Title: Sus scrofa LARP4, La ribonucleoprotein 4

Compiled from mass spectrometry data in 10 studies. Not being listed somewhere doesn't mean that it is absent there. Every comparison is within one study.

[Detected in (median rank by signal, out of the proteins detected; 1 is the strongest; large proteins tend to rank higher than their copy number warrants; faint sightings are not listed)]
- proximal colon | rank 1300 of 3500 (1 study)
- pancreas | rank 2000 of 6500 (2 studies, 1400 to 2600)
- liver | rank 2000 of 5600 (1 study)
- IPEC-J2 cells | rank 1300 of 2000 (1 study)
- pancreatic ductal organoids | rank 2700 of 8300 (1 study)
- granulosa cells | rank 2000 of 4300 (1 study)
- duodenum | rank 1900 of 3500 (1 study)
- cecum | rank 2000 of 3500 (1 study)
- endometrium | rank 2500 of 5100 (1 study)
- stomach pylorus | rank 1900 of 3000 (1 study)
- anterior pituitary cells | rank 3600 of 6400 (1 study)
- left ventricle | rank 3400 of 5000 (1 study)
- left atrium | rank 3600 of 5200 (1 study)